Effect of 24 h Kras G12D induction on the total proteome of mouse iKras pancreatic cancer cells

Mouse pancreatic ductal adenocarcinoma cells with doxycycline-inducible Kras G12D were grown with or without doxycycline for 24 hours and compared by reciprocal SILAC labelling of whole-cell lysates. Oncogenic Kras G12D keeps RAS signalling switched on, driving the ERK1/2 and PI3K kinase cascades that reprogram gene expression and promote proliferation.

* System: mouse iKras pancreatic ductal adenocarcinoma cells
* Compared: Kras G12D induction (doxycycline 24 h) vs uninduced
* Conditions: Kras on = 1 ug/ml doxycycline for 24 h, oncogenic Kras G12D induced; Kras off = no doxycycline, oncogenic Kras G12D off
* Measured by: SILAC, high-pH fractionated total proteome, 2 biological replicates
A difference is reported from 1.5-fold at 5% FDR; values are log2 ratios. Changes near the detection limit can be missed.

Of 4568 proteins compared, 50 were higher and 34 lower in “Kras on” than in “Kras off”.

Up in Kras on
Fosl1 (Fos-related antigen 1): +2.7, 2/2 agree; Tns4 (Tensin-4): +2.7, 2/2 agree; Ccnd1 (G1/S-specific cyclin-D1): +2.4, 2/2 agree; Pcsk9 (Proprotein convertase subtilisin/kexin type 9): +2.1, 2/2 agree; Ect2 (Protein ECT2): +2.0, 2/2 agree; Dusp6 (Dual specificity protein phosphatase 6): +1.8, 2/2 agree; Top2a (DNA topoisomerase 2-alpha): +1.8, 2/2 agree; Anln (Anillin): +1.8, 2/2 agree; Uhrf1 (E3 ubiquitin-protein ligase UHRF1): +1.8, 2/2 agree; Tacc3 (Transforming acidic coiled-coil-containing protein 3): +1.7, 2/2 agree; Fdft1 (Squalene synthase): +1.7, 2/2 agree; Angptl4 (Angiopoietin-related protein 4): +1.6, 2/2 agree; Hells (Lymphocyte-specific helicase): +1.6, 2/2 agree; Cdca3 (Cell division cycle-associated protein 3): +1.6, 2/2 agree; Hmmr (Hyaluronan mediated motility receptor): +1.6, 2/2 agree; Zfp36l2 (mRNA decay activator protein ZFP36L2): +1.5, 2/2 agree; Ube2c (Ubiquitin-conjugating enzyme E2 C): +1.5, 2/2 agree; Epha2 (Ephrin type-A receptor 2): +1.5, 2/2 agree; Rrm2 (Ribonucleoside-diphosphate reductase subunit M2): +1.4, 2/2 agree.
Kif2c (Kinesin-like protein KIF2C): +1.4, 2/2 agree; Ndc80 (Kinetochore protein NDC80 homolog): +1.4, 2/2 agree; Aurka (Aurora kinase A): +1.3, 2/2 agree; Lamb1 (Laminin subunit beta-1): +1.3, 2/2 agree; Spp1 (Osteopontin): +1.3, 2/2 agree; Kif20a (Kinesin-like protein KIF20A): +1.3, 2/2 agree; Dnmt1 (DNA (cytosine-5)-methyltransferase 1): +1.2, 2/2 agree; Racgap1 (Rac GTPase-activating protein 1): +1.2, 2/2 agree; Hmga2 (High mobility group protein HMGI-C): +1.2, 2/2 agree; Rfc1 (Replication factor C subunit 1): +1.2, 2/2 agree; Wdhd1 (WD repeat and HMG-box DNA-binding protein 1): +1.2, 2/2 agree; Acap1 (Arf-GAP with coiled-coil, ANK repeat and PH domain-containing protein 1): +1.2, 2/2 agree; Ldlrap1 (Low density lipoprotein receptor adapter protein 1): +1.2, 2/2 agree; Kif11 (Kinesin-like protein KIF11): +1.1, 2/2 agree; Tnfaip3 (Tumor necrosis factor alpha-induced protein 3): +1.1, 2/2 agree; Ikbip (Inhibitor of nuclear factor kappa-B kinase-interacting protein): +1.1, 2/2 agree; Rap1gap (Rap1 GTPase-activating protein 1): +1.1, 2/2 agree; Kif23 (Kinesin-like protein KIF23): +1.1, 2/2 agree; Kras/Hras (GTPase KRas): +1.1, 2/2 agree.
Slc12a2 (Solute carrier family 12 member 2): +1.1, 2/2 agree; Plau (Urokinase-type plasminogen activator): +1.1, 2/2 agree; Hmgcs1 (Hydroxymethylglutaryl-CoA synthase, cytoplasmic): +1.1, 2/2 agree; Ehd2 (EH domain-containing protein 2): +1.1, 2/2 agree; Tgfb1 (Transforming growth factor beta-1 proprotein): +1.0, 2/2 agree; Abcb1b/Abcb1a (ATP-dependent translocase ABCB1): +1.0, 2/2 agree; Cenpe (Centromere-associated protein E): +1.0, 2/2 agree; Nes (Nestin): +1.0, 2/2 agree; Ube2s (Ubiquitin-conjugating enzyme E2 S): +0.9, 2/2 agree; Ankrd11 (Ankyrin repeat domain-containing protein 11): +0.9, 2/2 agree; Pank3 (Pantothenate kinase 3): +0.9, 2/2 agree; Junb (Transcription factor JunB): +0.9, 2/2 agree.

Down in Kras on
Fabp3 (Fatty acid-binding protein, heart): -2.3, 2/2 agree; Lipa (Lysosomal acid lipase/cholesteryl ester hydrolase): -1.8, 2/2 agree; Lamb2 (Laminin subunit beta-2): -1.8, 2/2 agree; Klhl13 (Kelch-like protein 13): -1.7, 2/2 agree; Dhrs3 (Short-chain dehydrogenase/reductase 3): -1.7, 2/2 agree; Atp2b4 (Plasma membrane calcium-transporting ATPase 4): -1.7, 2/2 agree; Tgtp1 (T-cell-specific guanine nucleotide triphosphate-binding protein 1): -1.6, 2/2 agree; Sptbn2 (Spectrin beta chain): -1.5, 2/2 agree; Sult1c2 (Sulfotransferase 1C2): -1.5, 2/2 agree; Cdh6 (Cadherin-6): -1.4, 2/2 agree; Pdcd4 (Programmed cell death protein 4): -1.4, 2/2 agree; Slc12a7 (Solute carrier family 12 member 7): -1.4, 2/2 agree; Mfge8 (Lactadherin): -1.4, 2/2 agree; Bicc1 (Protein bicaudal C homolog 1): -1.3, 2/2 agree; Glul (Glutamine synthetase): -1.2, 2/2 agree; Serpinb1a (Leukocyte elastase inhibitor A): -1.2, 2/2 agree; Cdkn1b (Cyclin-dependent kinase inhibitor 1B): -1.2, 2/2 agree; Creg1 (Protein CREG1): -1.1, 2/2 agree.
Cpne8 (Copine-8): -1.1, 2/2 agree; Filip1l (Filamin A-interacting protein 1-like): -1.1, 2/2 agree; Dsg2 (Desmoglein-2): -1.1, 2/2 agree; Plin2 (Perilipin-2): -1.1, 2/2 agree; Cat (Catalase): -1.1, 2/2 agree; Hnf1b (Hepatocyte nuclear factor 1-beta): -1.1, 2/2 agree; Ndrg1 (Protein NDRG1): -1.1, 2/2 agree; Kank1 (KN motif and ankyrin repeat domains 1): -1.0, 2/2 agree; B2m (Beta-2-microglobulin): -1.0, 2/2 agree; Vnn1 (Pantetheinase): -1.0, 2/2 agree; Msrb3 (L-methionine (R)-S-oxide reductase): -1.0, 2/2 agree; Ctsa (Lysosomal protective protein): -0.9, 2/2 agree; Rdh10 (Retinol dehydrogenase 10): -0.9, 2/2 agree; Dpp7 (Dipeptidyl peptidase 2): -0.9, 2/2 agree; Hspb6 (Heat shock protein beta-6): -0.9, 2/2 agree; Atp1b1 (Sodium/potassium-transporting ATPase subunit beta-1): -0.9, 2/2 agree.

Classic ERK-induced proteins rise strongly: Fosl1, cyclin D1 and the ERK phosphatase Dusp6. Mitotic and DNA-replication proteins (Top2a, Aurka, Anln, Ect2, Ndc80, Rrm2, Uhrf1) increase while the CDK inhibitor p27 (Cdkn1b) falls, and sterol-synthesis enzymes (Fdft1, Hmgcs1) and the SREBP target Pcsk9 also go up. Doxycycline itself can slow mitochondrial translation, so small shifts in mitochondrial proteins may not be due to Kras alone.